Tc00.1047053510647.30 (tryptophan--tRNA ligase) in Trypanosoma cruzi

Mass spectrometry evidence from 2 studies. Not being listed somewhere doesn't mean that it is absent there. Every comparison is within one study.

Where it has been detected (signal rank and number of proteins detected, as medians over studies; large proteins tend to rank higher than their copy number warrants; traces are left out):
  cultured cells (Trypanosoma cruzi with Rattus norvegicus)  rank 150 of 3100 (1 study)
  amastigotes  rank 240 of 4700 (1 study)
  trypomastigotes  rank 440 of 3400 (1 study)
  epimastigotes  rank 1300 of 7500 (1 study)
  cultured cells  rank 990 of 3200 (1 study)

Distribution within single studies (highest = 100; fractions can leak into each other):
  amastigotes 100, trypomastigotes 55, epimastigotes 17

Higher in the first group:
  amastigote vs epimastigote stage [Trypanosoma cruzi CL Brener parasites]: 5.5x (n=8)
  amastigotes vs epimastigotes [Trypanosoma cruzi Sylvio X10 amastigotes purified from infected H9-C2 cardiomyocyte cultures vs Trypanosoma cruzi Sylvio X10 epimastigotes from axenic culture]: 5.4x (n=4)
  cell-derived trypomastigotes vs epimastigotes [Trypanosoma cruzi Sylvio X10 cell culture-derived trypomastigotes from infected H9-C2 cardiomyocyte cultures vs Trypanosoma cruzi Sylvio X10 epimastigotes from axenic culture]: 3.2x (n=4)